== TGGT1_311430 (fibrillarin), Toxoplasma gondii ==

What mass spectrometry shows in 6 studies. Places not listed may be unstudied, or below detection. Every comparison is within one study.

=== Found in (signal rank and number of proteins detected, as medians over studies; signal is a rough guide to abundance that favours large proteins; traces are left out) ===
- tachyzoites; rank 300 of 4400 (3 studies, 300 to 420)
- cultured cells; rank 430 of 2600 (1 study)

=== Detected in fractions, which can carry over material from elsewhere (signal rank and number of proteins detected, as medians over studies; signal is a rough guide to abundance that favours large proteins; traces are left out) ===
- tachyzoites, cytoskeleton; rank 240 of 980 (1 study)

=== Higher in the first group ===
- Toxoplasma gondii infection vs uninfected — cultured human cells — quantified only in infected (n=6)